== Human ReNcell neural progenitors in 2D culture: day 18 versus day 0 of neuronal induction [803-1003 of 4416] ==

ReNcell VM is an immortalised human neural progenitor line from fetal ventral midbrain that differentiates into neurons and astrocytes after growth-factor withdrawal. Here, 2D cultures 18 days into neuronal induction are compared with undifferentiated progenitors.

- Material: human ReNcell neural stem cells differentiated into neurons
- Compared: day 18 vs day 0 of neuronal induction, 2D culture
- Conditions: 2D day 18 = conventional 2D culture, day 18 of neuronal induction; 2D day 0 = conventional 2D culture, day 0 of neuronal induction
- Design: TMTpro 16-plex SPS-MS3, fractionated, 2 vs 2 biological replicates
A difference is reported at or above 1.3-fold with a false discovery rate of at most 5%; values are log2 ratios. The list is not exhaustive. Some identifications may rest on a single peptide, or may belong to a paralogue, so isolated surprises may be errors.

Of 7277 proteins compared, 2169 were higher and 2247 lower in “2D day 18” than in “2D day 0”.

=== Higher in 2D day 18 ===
- GDPD1, Lysophospholipase D GDPD1 | +1.5, 2/2 agree
- ENPP4, Bis(5'-adenosyl)-triphosphatase ENPP4 | +1.5, 2/2 agree
- DENND5A, DENN domain-containing protein 5A | +1.5, 2/2 agree
- NBEA, Neurobeachin | +1.5, 2/2 agree
- SORCS2, VPS10 domain-containing receptor SorCS2 | +1.5, 2/2 agree
- GALNS, N-acetylgalactosamine-6-sulfatase | +1.5, 2/2 agree
- MEGF8, Multiple epidermal growth factor-like domains protein 8 | +1.5, 2/2 agree
- HS6ST2, Heparan-sulfate 6-O-sulfotransferase 2 | +1.5, 2/2 agree
- RNF170, E3 ubiquitin-protein ligase RNF170 | +1.5, 2/2 agree
- GPC1, Glypican-1 | +1.5, 2/2 agree
- SDR39U1, Epimerase family protein SDR39U1 | +1.5, 2/2 agree
- TMEM134, Transmembrane protein 134 | +1.5, 2/2 agree
- TMEM231, Transmembrane protein 231 | +1.5, 2/2 agree
- SBF2, Myotubularin-related protein 13 | +1.5, 2/2 agree
- IFIT1, Antiviral innate immune response effector IFIT1 | +1.5, 2/2 agree
- SLC25A20, Mitochondrial carnitine/acylcarnitine carrier protein | +1.5, 2/2 agree
- OTC, Ornithine transcarbamylase, mitochondrial | +1.5, 2/2 agree
- BBS2, BBSome complex member BBS2 | +1.5, 2/2 agree
- CPNE4, Copine-4 | +1.5, 2/2 agree
- FUCA2, Plasma alpha-L-fucosidase | +1.5, 2/2 agree
- GSTT2B, Glutathione S-transferase theta-2B | +1.5, 2/2 agree
- BBS7, BBSome complex member BBS7 | +1.5, 2/2 agree
- ABHD6, Monoacylglycerol lipase ABHD6 | +1.5, 2/2 agree
- CES2, Cocaine esterase | +1.5, 2/2 agree
- SMOC1, SPARC-related modular calcium-binding protein 1 | +1.5, 2/2 agree
- GRHPR, Glyoxylate reductase/hydroxypyruvate reductase | +1.5, 2/2 agree
- NSMF, NMDA receptor synaptonuclear signaling and neuronal migration factor | +1.5, 2/2 agree
- RCAN1, Calcipressin-1 | +1.5, 2/2 agree
- SYNC, Syncoilin | +1.5, 2/2 agree
- GBP1, Guanylate-binding protein 1 | +1.5, 2/2 agree
- LTBP3, Latent-transforming growth factor beta-binding protein 3 | +1.5, 2/2 agree
- RIGI, Antiviral innate immune response receptor RIG-I | +1.5, 2/2 agree
- PIP5K1C, Phosphatidylinositol 4-phosphate 5-kinase type-1 gamma | +1.5, 2/2 agree
- SEPTIN5, Septin-5 | +1.5, 2/2 agree
- CDC42EP4, Cdc42 effector protein 4 | +1.5, 2/2 agree
- GSDME, Gasdermin-E | +1.5, 2/2 agree
- MLIP, Muscular LMNA-interacting protein | +1.5, 2/2 agree
- LAMTOR3, Ragulator complex protein LAMTOR3 | +1.5, 2/2 agree
- H1-0, Histone H1.0 | +1.5, 2/2 agree
- SLC16A2, Monocarboxylate transporter 8 | +1.5, 2/2 agree
- LRP1B, Low-density lipoprotein receptor-related protein 1B | +1.5, 2/2 agree
- SLC44A1, Choline transporter-like protein 1 | +1.5, 2/2 agree
- CLU, Clusterin | +1.5, 2/2 agree
- CTSF, Cathepsin F | +1.5, 2/2 agree
- PRXL2A, Peroxiredoxin-like 2A | +1.5, 2/2 agree
- TANK, TRAF family member-associated NF-kappa-B activator | +1.5, 2/2 agree
- BPHL, Serine hydrolase BPHL | +1.5, 2/2 agree
- MLC1, Membrane protein MLC1 | +1.5, 2/2 agree
- PLCB1, 1-phosphatidylinositol 4,5-bisphosphate phosphodiesterase beta-1 | +1.5, 2/2 agree
- RNASET2, Ribonuclease T2 | +1.5, 2/2 agree
- TGM2, Protein-glutamine gamma-glutamyltransferase 2 | +1.5, 2/2 agree
- CLCN6, H(+)/Cl(-) exchange transporter 6 | +1.5, 2/2 agree
- AGPAT1, 1-acyl-sn-glycerol-3-phosphate acyltransferase alpha | +1.5, 2/2 agree
- WWC1, Protein KIBRA | +1.5, 2/2 agree
- TLN2, Talin-2 | +1.5, 2/2 agree
- PRUNE2, Protein prune homolog 2 | +1.5, 2/2 agree
- PRXL2B, Prostamide/prostaglandin F synthase | +1.5, 2/2 agree
- ALDH9A1, 4-trimethylaminobutyraldehyde dehydrogenase | +1.5, 2/2 agree
- RAB4B, Ras-related protein Rab-4B | +1.5, 2/2 agree
- CPS1, Carbamoyl-phosphate synthase [ammonia], mitochondrial | +1.5, 2/2 agree
- CHDH, Choline dehydrogenase, mitochondrial | +1.5, 2/2 agree
- PYROXD2, Pyridine nucleotide-disulfide oxidoreductase domain-containing protein 2 | +1.4, 2/2 agree
- KCNJ10, ATP-sensitive inward rectifier potassium channel 10 | +1.4, 2/2 agree
- ATP1B1, Sodium/potassium-transporting ATPase subunit beta-1 | +1.4, 2/2 agree
- TRIM2, Tripartite motif-containing protein 2 | +1.4, 2/2 agree
- OPTN, Optineurin | +1.4, 2/2 agree
- FAT3, Protocadherin Fat 3 | +1.4, 2/2 agree
- DECR1, 2,4-dienoyl-CoA reductase [(3E)-enoyl-CoA-producing], mitochondrial | +1.4, 2/2 agree
- SAMD8, Sphingomyelin synthase-related protein 1 | +1.4, 2/2 agree
- RAB11FIP5, Rab11 family-interacting protein 5 | +1.4, 2/2 agree
- GNB5, Guanine nucleotide-binding protein subunit beta-5 | +1.4, 2/2 agree
- OGFRL1, Opioid growth factor receptor-like protein 1 | +1.4, 2/2 agree
- RASA4, Ras GTPase-activating protein 4 | +1.4, 2/2 agree
- IMPA1, Inositol monophosphatase 1 | +1.4, 2/2 agree
- DHRS7, Dehydrogenase/reductase SDR family member 7 | +1.4, 2/2 agree
- USP30, Ubiquitin carboxyl-terminal hydrolase 30 | +1.4, 2/2 agree
- IGFBP7, Insulin-like growth factor-binding protein 7 | +1.4, 2/2 agree
- GLIPR2, Golgi-associated plant pathogenesis-related protein 1 | +1.4, 2/2 agree
- TRIM47, E3 ubiquitin-protein ligase TRIM47 | +1.4, 2/2 agree
- SLC67A1, Solute carrier family 67 member A1 | +1.4, 2/2 agree
- PLXNA3, Plexin-A3 | +1.4, 2/2 agree
- RGS6, Regulator of G-protein signaling 6 | +1.4, 2/2 agree
- PCDH15, Protocadherin-15 | +1.4, 2/2 agree
- PEX12, Peroxisome assembly protein 12 | +1.4, 2/2 agree
- NACAD, NAC-alpha domain-containing protein 1 | +1.4, 2/2 agree
- BDH2, Dehydrogenase/reductase SDR family member 6 | +1.4, 2/2 agree
- FERRY3, Ferry endosomal RAB5 effector complex subunit 3 | +1.4, 2/2 agree
- MAGED4, Melanoma-associated antigen D4 | +1.4, 2/2 agree
- KCND3, A-type voltage-gated potassium channel KCND3 | +1.4, 2/2 agree
- KCTD12, BTB/POZ domain-containing protein KCTD12 | +1.4, 2/2 agree
- ARL6IP5, PRA1 family protein 3 | +1.4, 2/2 agree
- KALRN, Kalirin | +1.4, 2/2 agree
- VPS9D1, VPS9 domain-containing protein 1 | +1.4, 2/2 agree
- UGP2, UTP--glucose-1-phosphate uridylyltransferase | +1.4, 2/2 agree
- ACOT8, Acyl-coenzyme A thioesterase 8 | +1.4, 2/2 agree
- ARHGEF6, Rho guanine nucleotide exchange factor 6 | +1.4, 2/2 agree
- SEMA6D, Semaphorin-6D | +1.4, 2/2 agree
- CYRIA, CYFIP-related Rac1 interactor A | +1.4, 2/2 agree
- ATL1, Atlastin-1 | +1.4, 2/2 agree
- ARHGEF37, Rho guanine nucleotide exchange factor 37 | +1.4, 2/2 agree
- HDHD3, Haloacid dehalogenase-like hydrolase domain-containing protein 3 | +1.4, 2/2 agree

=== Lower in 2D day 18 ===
- GNL3L, Guanine nucleotide-binding protein-like 3-like protein | -1.2, 2/2 agree
- SETMAR, Histone-lysine N-methyltransferase SETMAR | -1.2, 2/2 agree
- DNAJC7, DnaJ homolog subfamily C member 7 | -1.2, 2/2 agree
- NFIC, Nuclear factor 1 C-type | -1.2, 2/2 agree
- CFDP1, Craniofacial development protein 1 | -1.2, 2/2 agree
- WBP4, WW domain-binding protein 4 | -1.2, 2/2 agree
- CBX2, Chromobox protein homolog 2 | -1.2, 2/2 agree
- GATAD1, GATA zinc finger domain-containing protein 1 | -1.2, 2/2 agree
- CCDC137, Coiled-coil domain-containing protein 137 | -1.2, 2/2 agree
- NACA, Nascent polypeptide-associated complex subunit alpha | -1.2, 2/2 agree
- MED15, Mediator of RNA polymerase II transcription subunit 15 | -1.2, 2/2 agree
- SERF2, Small EDRK-rich factor 2 | -1.2, 2/2 agree
- DNAJC21, DnaJ homolog subfamily C member 21 | -1.2, 2/2 agree
- IMP3, U3 small nucleolar ribonucleoprotein protein IMP3 | -1.2, 2/2 agree
- IPO4, Importin-4 | -1.2, 2/2 agree
- BYSL, Bystin | -1.2, 2/2 agree
- ABRAXAS1, BRCA1-A complex subunit Abraxas 1 | -1.2, 2/2 agree
- CDC40, Pre-mRNA-processing factor 17 | -1.2, 2/2 agree
- SREK1IP1, Protein SREK1IP1 | -1.2, 2/2 agree
- SAP30, Histone deacetylase complex subunit SAP30 | -1.2, 2/2 agree
- TRMT6, tRNA (adenine(58)-N(1))-methyltransferase non-catalytic subunit TRM6 | -1.2, 2/2 agree
- TMA16, Translation machinery-associated protein 16 | -1.2, 2/2 agree
- PDLIM1, PDZ and LIM domain protein 1 | -1.2, 2/2 agree
- CCNT1, Cyclin-T1 | -1.2, 2/2 agree
- XRN2, 5'-3' exoribonuclease 2 | -1.2, 2/2 agree
- FRG1, Protein FRG1 | -1.2, 2/2 agree
- EBNA1BP2, Probable rRNA-processing protein EBP2 | -1.2, 2/2 agree
- CNIH4, Protein cornichon homolog 4 | -1.2, 2/2 agree
- WDR36, WD repeat-containing protein 36 | -1.2, 2/2 agree
- BMS1, Ribosome biogenesis protein BMS1 homolog | -1.2, 2/2 agree
- WDR12, Ribosome biogenesis protein WDR12 | -1.2, 2/2 agree
- GEMIN6, Gem-associated protein 6 | -1.2, 2/2 agree
- MSH2, DNA mismatch repair protein Msh2 | -1.2, 2/2 agree
- METTL1, tRNA (guanine-N(7)-)-methyltransferase | -1.2, 2/2 agree
- HDAC2, Histone deacetylase 2 | -1.2, 2/2 agree
- POLR2E, DNA-directed RNA polymerases I, II, and III subunit RPABC1 | -1.2, 2/2 agree
- NLE1, Notchless protein homolog 1 | -1.2, 2/2 agree
- TIA1, Cytotoxic granule associated RNA binding protein TIA1 | -1.2, 2/2 agree
- NOP16, Nucleolar protein 16 | -1.2, 2/2 agree
- SLC4A1AP, Kanadaptin | -1.2, 2/2 agree
- ACTR8, Actin-related protein 8 | -1.2, 2/2 agree
- EXOSC5, Exosome complex component RRP46 | -1.2, 2/2 agree
- POLD2, DNA polymerase delta subunit 2 | -1.2, 2/2 agree
- BCL7B, B-cell CLL/lymphoma 7 protein family member B | -1.2, 2/2 agree
- UTP18, U3 small nucleolar RNA-associated protein 18 homolog | -1.2, 2/2 agree
- SUPT16H, FACT complex subunit SPT16 | -1.2, 2/2 agree
- BAZ1B, Tyrosine-protein kinase BAZ1B | -1.2, 2/2 agree
- FHOD1, FH1/FH2 domain-containing protein 1 | -1.2, 2/2 agree
- TONSL, Tonsoku-like protein | -1.2, 2/2 agree
- RBBP4, Histone-binding protein RBBP4 | -1.2, 2/2 agree
- SMNDC1, Survival of motor neuron-related-splicing factor 30 | -1.2, 2/2 agree
- ANP32B, Acidic leucine-rich nuclear phosphoprotein 32 family member B | -1.2, 2/2 agree
- RBM27, RNA-binding protein 27 | -1.2, 2/2 agree
- JPT2, Jupiter microtubule associated homolog 2 | -1.2, 2/2 agree
- HMGA1, High mobility group protein HMG-I/HMG-Y | -1.2, 2/2 agree
- SLC5A6, Sodium-dependent multivitamin transporter | -1.2, 2/2 agree
- SDAD1, Protein SDA1 homolog | -1.2, 2/2 agree
- NSMAF, Protein FAN | -1.2, 2/2 agree
- FREM2, FRAS1-related extracellular matrix protein 2 | -1.2, 2/2 agree
- MDN1, Midasin | -1.2, 2/2 agree
- RANGAP1, Ran GTPase-activating protein 1 | -1.2, 2/2 agree
- DDX39A, ATP-dependent RNA helicase DDX39A | -1.2, 2/2 agree
- HELZ2, 3'-5' exoribonuclease HELZ2 | -1.2, 2/2 agree
- NOPCHAP1, NOP protein chaperone 1 | -1.2, 2/2 agree
- MIER3, Mesoderm induction early response protein 3 | -1.2, 2/2 agree
- SLC29A1, Equilibrative nucleoside transporter 1 | -1.2, 2/2 agree
- GNL2, Nucleolar GTP-binding protein 2 | -1.2, 2/2 agree
- CCNL2, Cyclin-L2 | -1.2, 2/2 agree
- KRI1, Protein KRI1 homolog | -1.2, 2/2 agree
- DEK, Protein DEK | -1.2, 2/2 agree
- PA2G4, Proliferation-associated protein 2G4 | -1.2, 2/2 agree
- TELO2, Telomere length regulation protein TEL2 homolog | -1.2, 2/2 agree
- NFATC2IP, NFATC2-interacting protein | -1.2, 2/2 agree
- ACVR1, Activin receptor type-1 | -1.2, 2/2 agree
- EHMT1, Histone-lysine N-methyltransferase EHMT1 | -1.2, 2/2 agree
- RPS6KB2, Ribosomal protein S6 kinase beta-2 | -1.2, 2/2 agree
- SOX2, Transcription factor SOX-2 | -1.2, 2/2 agree
- DPH1, 2-(3-amino-3-carboxypropyl)histidine synthase subunit 1 | -1.2, 2/2 agree
- FKBP5, Peptidyl-prolyl cis-trans isomerase FKBP5 | -1.2, 2/2 agree
- EXOSC1, Exosome complex component CSL4 | -1.2, 2/2 agree
- SF3B5, Splicing factor 3B subunit 5 | -1.2, 2/2 agree
- CIP2A, Protein CIP2A | -1.2, 2/2 agree
- BCL7A, B-cell CLL/lymphoma 7 protein family member A | -1.2, 2/2 agree
- TTF1, Transcription termination factor 1 | -1.2, 2/2 agree
- ZNF622, Cytoplasmic 60S subunit biogenesis factor ZNF622 | -1.2, 2/2 agree
- SLC38A1, Sodium-coupled neutral amino acid symporter 1 | -1.2, 2/2 agree
- ITGB3, Integrin beta-3 | -1.2, 2/2 agree
- C1orf174, UPF0688 protein C1orf174 | -1.2, 2/2 agree
- ZNF207, BUB3-interacting and GLEBS motif-containing protein ZNF207 | -1.2, 2/2 agree
- MYCBP, c-Myc-binding protein | -1.2, 2/2 agree
- MIS12, Protein MIS12 homolog | -1.2, 2/2 agree
- SLC39A14, Metal cation symporter ZIP14 | -1.2, 2/2 agree
- NOLC1, Nucleolar and coiled-body phosphoprotein 1 | -1.1, 2/2 agree
- THOC1, THO complex subunit 1 | -1.1, 2/2 agree
- AHCTF1, Protein ELYS | -1.1, 2/2 agree
- GPKOW, G-patch domain and KOW motifs-containing protein | -1.1, 2/2 agree
- POLR1D, DNA-directed RNA polymerases I and III subunit RPAC2 | -1.1, 2/2 agree
- RPIA, Ribose-5-phosphate isomerase | -1.1, 2/2 agree
- LZTS2, Leucine zipper putative tumor suppressor 2 | -1.1, 2/2 agree
- SS18, Protein SSXT | -1.1, 2/2 agree